Sft2d3 – Vesicle transport protein, Rattus norvegicus

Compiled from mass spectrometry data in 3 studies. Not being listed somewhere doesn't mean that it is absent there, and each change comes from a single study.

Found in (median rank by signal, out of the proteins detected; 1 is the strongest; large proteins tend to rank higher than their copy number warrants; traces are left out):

- kidney tubules — rank 2800 of 5900 (1 study)
- glomerulus — rank 3900 of 6200 (1 study)
- bone marrow mesenchymal stromal cells — rank 4600 of 7300 (1 study)

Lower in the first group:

- 7-day myotubes vs undifferentiated myoblasts — membrane-enriched fraction of rat L6 myoblast cell line differentiated into myotubes — 1.5x (n=3)